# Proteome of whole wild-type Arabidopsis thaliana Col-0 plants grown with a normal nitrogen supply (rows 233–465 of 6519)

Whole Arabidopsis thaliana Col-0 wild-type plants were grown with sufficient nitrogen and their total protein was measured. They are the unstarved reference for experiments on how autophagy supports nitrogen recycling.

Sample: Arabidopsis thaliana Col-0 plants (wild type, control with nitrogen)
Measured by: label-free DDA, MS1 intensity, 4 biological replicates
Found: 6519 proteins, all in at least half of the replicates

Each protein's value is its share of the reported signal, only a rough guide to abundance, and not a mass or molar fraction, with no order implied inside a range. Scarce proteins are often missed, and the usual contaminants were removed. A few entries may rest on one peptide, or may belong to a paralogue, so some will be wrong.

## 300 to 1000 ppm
ACBP6 Acyl-CoA-binding domain-containing protein 6
ACCT2 Acetyl-CoA acetyltransferase 2
ACLB-1 ATP-citrate synthase beta chain protein 1
ACO3 Aconitate hydratase 3, mitochondrial
ACS Acetyl-coenzyme A synthetase, chloroplastic/glyoxysomal
ADF3 Actin-depolymerizing factor 3
ADH1 Alcohol dehydrogenase class-P
AED3 Aspartyl protease AED3
AGT1 Serine--glyoxylate aminotransferase
AHA2 ATPase 2, plasma membrane-type
AHB1 Anaerobic nitrite reductase AHB1
ALAAT1 Alanine aminotransferase 1, mitochondrial
ALATS Alanine--tRNA ligase
ALDH11A3 NADP-dependent glyceraldehyde-3-phosphate dehydrogenase
ALDH2B4 Aldehyde dehydrogenase family 2 member B4, mitochondrial
ALDH2C4 Aldehyde dehydrogenase family 2 member C4
ALDH7B4 Aldehyde dehydrogenase family 7 member B4
APA1 Aspartic proteinase A1
APT1 Adenine phosphoribosyltransferase 1, chloroplastic
APXS L-ascorbate peroxidase S, chloroplastic/mitochondrial
AT1G03220.1 secreted aspartic protease 2
At1g09310 SVB-like
At1g09620 Leucine--tRNA ligase, cytoplasmic
At1g09640 Probable elongation factor 1-gamma 1
AT1G10630.2 ADP-ribosylation factor A1F
At1g12230 transaldolase
At1g26460 Pentatricopeptide repeat-containing protein At1g26460, mitochondrial
At1g62020 Coatomer subunit alpha-1
At1g67280 Probable lactoylglutathione lyase, chloroplastic
At1g74260 Probable phosphoribosylformylglycinamidine synthase, chloroplastic/mitochondrial
At2g07020 RING-type E3 ubiquitin transferase
At2g19940 Probable N-acetyl-gamma-glutamyl-phosphate reductase, chloroplastic
At2g21250 NAD(P)-linked oxidoreductase superfamily protein
At2g32240 PAMP-INDUCED COILED COIL
At2g37660 Uncharacterized protein At2g37660, chloroplastic
At3g08740 Elongation factor P (EF-P) family protein
At3g11710 Lysine--tRNA ligase, cytoplasmic
At3g13860 Chaperonin CPN60-like 2, mitochondrial
At3g13930 Dihydrolipoyllysine-residue acetyltransferase component 2 of pyruvate dehydrogenase complex, mitochondrial
At3g26450 Major latex protein, putative
At3g55410 2-oxoglutarate dehydrogenase, E1 subunit-like protein
At3g62120 Proline--tRNA ligase, cytoplasmic
At3g62530 Uncharacterized protein At3g62530
At4g10320 Isoleucine--tRNA ligase, cytoplasmic
At4g10480 Nascent polypeptide-associated complex subunit alpha-like protein 4
At4g16260 Probable glucan endo-1,3-beta-glucosidase At4g16260
At4g23680 Bet v I/Major latex protein domain-containing protein
At4g24830 Argininosuccinate synthase, chloroplastic
At4g31480 Coatomer subunit beta-1
At4g34450 Coatomer subunit gamma
At5g06290 2-Cys peroxiredoxin BAS1-like, chloroplastic
At5g08530 NADH dehydrogenase [ubiquinone] flavoprotein 1, mitochondrial
At5g11200 homolog of human UAP56 b
At5g13450 ATP synthase subunit O, mitochondrial
AT5G19770.1 tubulin alpha-3
AT5G19820.1 EMBRYO DEFECTIVE 2734, (karyopherin enabling the transport of the cytoplasmic HYL1
AT5G25757.1
At5g28840 GDP-mannose 3,5-epimerase
AT5G36700.1 2-phosphoglycolate phosphatase 1
AXS1 UDP-D-apiose/UDP-D-xylose synthase 1
BFRUCT3 Acid beta-fructofuranosidase 3, vacuolar
BGAL8 Beta-galactosidase 8
BGLU22 Beta-glucosidase 22
BGLU23 Beta-glucosidase 23
BTR1 Protein BTR1
CAD9 Probable cinnamyl alcohol dehydrogenase 9
CAT2 Catalase-2
CBSX3 CBS domain-containing protein CBSX3, mitochondrial
CCaP1 Cytosolic calcium-binding protein 1
CCOAOMT1 Caffeoyl-CoA O-methyltransferase 1
CCT1 T-complex protein 1 subunit alpha
CCT2 T-complex protein 1 subunit beta
CCT3 T-complex protein 1 subunit gamma
CCT4 T-complex protein 1 subunit delta
CCT5 T-complex protein 1 subunit epsilon
CCT6A T-complex protein 1 subunit zeta 1
CCT7 T-complex protein 1 subunit eta
CCT8 T-complex protein 1 subunit theta
CFBP1 Fructose-1,6-bisphosphatase 1, chloroplastic
CP29A 29 kDa ribonucleoprotein, chloroplastic
CP29B RNA-binding protein CP29B, chloroplastic
CPN10 10 kDa chaperonin, mitochondrial
CPN60 Chaperonin CPN60, mitochondrial
CPN60B1 Chaperonin 60 subunit beta 1, chloroplastic
CRT1 Calreticulin-1
CSY4 Citrate synthase 4, mitochondrial
DAP LL-diaminopimelate aminotransferase, chloroplastic
DHAD Dihydroxy-acid dehydratase, chloroplastic
DJ1A Protein DJ-1 homolog A
EBP1 ERBB-3 BINDING PROTEIN 1
ELF5A-2 Eukaryotic translation initiation factor 5A-2
ERD14 Dehydrin ERD14
FAB2 Stearoyl-[acyl-carrier-protein] 9-desaturase 7, chloroplastic
FBA3 Fructose-bisphosphate aldolase 3, chloroplastic
FKBP62 Peptidyl-prolyl cis-trans isomerase FKBP62
FOLD2 Bifunctional protein FolD 2
FUM1 Fumarate hydratase 1, mitochondrial
GAD2 Glutamate decarboxylase 2
GDI2 Guanosine nucleotide diphosphate dissociation inhibitor 2
GER3 Germin-like protein subfamily 3 member 3
GLN1-2 Glutamine synthetase cytosolic isozyme 1-2
GLO1 Glycolate oxidase 1
GRF3 14-3-3-like protein GF14 psi
GRF5 14-3-3-like protein GF14 upsilon
GRF8 14-3-3-like protein G-BOX factor 14 kappa
GRF9 14-3-3-like protein GF14 mu
GSTF7 Glutathione S-transferase F7
HEMB1 Delta-aminolevulinic acid dehydratase 1, chloroplastic
HEME2 Uroporphyrinogen decarboxylase 2, chloroplastic
HOL1 Thiocyanate methyltransferase 1
HPR Glycerate dehydrogenase HPR, peroxisomal
HSP70-10 Heat shock 70 kDa protein 10, mitochondrial
HSP70-3 Heat shock 70 kDa protein 3
HSP70-7 Heat shock 70 kDa protein 7, chloroplastic
IMDH1 3-isopropylmalate dehydrogenase 1, chloroplastic
IPP2 Isopentenyl-diphosphate Delta-isomerase II, chloroplastic
ISPG 4-hydroxy-3-methylbut-2-en-1-yl diphosphate synthase (ferredoxin), chloroplastic
KAS1 3-oxoacyl-[acyl-carrier-protein] synthase I, chloroplastic
LPD1 Dihydrolipoyl dehydrogenase 1, mitochondrial
LYSA2 Diaminopimelate decarboxylase 2, chloroplastic
MDAR2 Monodehydroascorbate reductase 2
ML3 MD-2-related lipid-recognition protein 3
MLP328 MLP-like protein 328
MOD1 Enoyl-[acyl-carrier-protein] reductase [NADH], chloroplastic
MPA1 Puromycin-sensitive aminopeptidase
MPPalpha1 Probable mitochondrial-processing peptidase subunit alpha-1, mitochondrial
MPPbeta Probable mitochondrial-processing peptidase subunit beta, mitochondrial
MPT3 Mitochondrial phosphate carrier protein 3, mitochondrial
MS2 5-methyltetrahydropteroyltriglutamate--homocysteine methyltransferase 2
NDPK2 Nucleoside diphosphate kinase II, chloroplastic
NUCL1 Nucleolin 1
OASC Cysteine synthase, mitochondrial
OOP Organellar oligopeptidase A, chloroplastic/mitochondrial
P23-1 Co-chaperone protein p23-1
PAP13 Probable plastid-lipid-associated protein 13, chloroplastic
PAPP5 Serine/threonine-protein phosphatase 5
PCAP1 Plasma membrane-associated cation-binding protein 1
PDH-E1 ALPHA Pyruvate dehydrogenase E1 component subunit alpha-3, chloroplastic
PDH2 Pyruvate dehydrogenase E1 component subunit beta-1, mitochondrial
PDX13 Pyridoxal 5'-phosphate synthase subunit PDX1.3
PED1 3-ketoacyl-CoA thiolase 2, peroxisomal
PFP-ALPHA1 Pyrophosphate--fructose 6-phosphate 1-phosphotransferase subunit alpha 1
PFP-BETA1 Pyrophosphate--fructose 6-phosphate 1-phosphotransferase subunit beta 1
PGD2 6-phosphogluconate dehydrogenase, decarboxylating 2
PGI1 Glucose-6-phosphate isomerase 1, chloroplastic
PGIC Glucose-6-phosphate isomerase, cytosolic
PGM2 Probable 2,3-bisphosphoglycerate-independent phosphoglycerate mutase 2
PGMP Phosphoglucomutase, chloroplastic
PHB3 Prohibitin-3, mitochondrial
PHS1 Alpha-glucan phosphorylase 1
PKP1 Plastidial pyruvate kinase 1, chloroplastic
PKP2 Plastidial pyruvate kinase 2
PLAT2 PLAT domain-containing protein 2
POP2 Gamma-aminobutyrate transaminase POP2, mitochondrial
PPC1 Phosphoenolpyruvate carboxylase 1
PPC2 Phosphoenolpyruvate carboxylase 2
PRF2 Profilin-2
PRXIIB Peroxiredoxin-2B
PRXIIF Peroxiredoxin-2F, mitochondrial
PSAT1 Phosphoserine aminotransferase 1, chloroplastic
PURA Adenylosuccinate synthetase, chloroplastic
PYRE-F Uridine 5'-monophosphate synthase
RACK1B Small ribosomal subunit protein RACK1y
RBCS-1B Ribulose bisphosphate carboxylase small subunit 1B, chloroplastic
RFNR1 Ferredoxin--NADP reductase, root isozyme 1, chloroplastic
RGGC RGG repeats nuclear RNA binding protein C
RGP1 UDP-arabinopyranose mutase 1
RHM1 Trifunctional UDP-glucose 4,6-dehydratase/UDP-4-keto-6-deoxy-D-glucose 3,5-epimerase/UDP-4-keto-L-rhamnose-reductase RHM1
RPL1 Large ribosomal subunit protein uL1c
RPL11 Large ribosomal subunit protein uL11c
RPL13AB Large ribosomal subunit protein uL13y
RPL21A Large ribosomal subunit protein eL21z/eL21y
RPL23AA Large ribosomal subunit protein uL23z
RPL24A Large ribosomal subunit protein eL24z
RPL26A Large ribosomal subunit protein uL24z
RPL30C Large ribosomal subunit protein eL30x
RPL32A Large ribosomal subunit protein eL32z
RPL34A Large ribosomal subunit protein eL34z
RPL35D Large ribosomal subunit protein uL29w
RPL37AC Large ribosomal subunit protein eL43y
RPL3A Large ribosomal subunit protein uL3c
RPL4 Large ribosomal subunit protein uL4c
RPL5 Large ribosomal subunit protein uL5c
RPL6A Large ribosomal subunit protein eL6z
RPN1A 26S proteasome non-ATPase regulatory subunit 2 homolog A
RPN2A 26S proteasome non-ATPase regulatory subunit 1 homolog A
RPN3A 26S proteasome non-ATPase regulatory subunit 3 homolog A
RPN5A 26S proteasome non-ATPase regulatory subunit 12 homolog A
RPS1 Small ribosomal subunit protein bS1c
RPS10C Small ribosomal subunit protein eS10x
RPS11A Small ribosomal subunit protein uS17z
RPS14A Small ribosomal subunit protein uS11z
RPS15A Small ribosomal subunit protein uS19u
RPS16B Small ribosomal subunit protein uS9y
RPS23A Small ribosomal subunit protein uS12z
RPS24A Small ribosomal subunit protein eS24z
RPS25E Small ribosomal subunit protein eS25w
RPS26C Small ribosomal subunit protein eS26x
RPS27B Small ribosomal subunit protein eS27y
RPS2A Small ribosomal subunit protein uS5z
rps3 Small ribosomal subunit protein uS3c
RPS30A Small ribosomal subunit protein eS30z/eS30y/eS30x
rps4 Small ribosomal subunit protein uS4c
rps7-A Small ribosomal subunit protein uS7cz/uS7cy
RPT3 26S proteasome regulatory subunit 6B homolog
RPT6A 26S proteasome regulatory subunit 8 homolog A
SBP2 Selenium-binding protein 2
SCPL49 Serine carboxypeptidase-like 49
SDH Sorbitol dehydrogenase
SHM1 Serine hydroxymethyltransferase 1, mitochondrial
THFS Formate--tetrahydrofolate ligase
THRRS Threonine--tRNA ligase, mitochondrial 1
TIF3A1 Eukaryotic translation initiation factor 3 subunit A
TIF3B1 Eukaryotic translation initiation factor 3 subunit B
TIF3C1 Eukaryotic translation initiation factor 3 subunit C
TIF3E1 Eukaryotic translation initiation factor 3 subunit E
TIG Trigger factor-like protein TIG, Chloroplastic
TPP2 Tripeptidyl-peptidase 2
TPS9 Probable alpha,alpha-trehalose-phosphate synthase [UDP-forming] 9
TRXM2 Thioredoxin M2, chloroplastic
TS1 Threonine synthase 1, chloroplastic
TUBB4 Tubulin beta-4 chain
TUBB5 Tubulin beta-5 chain
TUBB7 Tubulin beta-7 chain
TWN2 Valine--tRNA ligase, mitochondrial 1
UBA2 Ubiquitin-activating enzyme E1 2
UGD2 UDP-glucose 6-dehydrogenase 2
UXS3 UDP-glucuronic acid decarboxylase 3
VDAC1 Mitochondrial outer membrane protein porin 1
VHA-C V-type proton ATPase subunit C
VHA-E1 V-type proton ATPase subunit E1
XYL1 Alpha-xylosidase 1
XYLA Xylose isomerase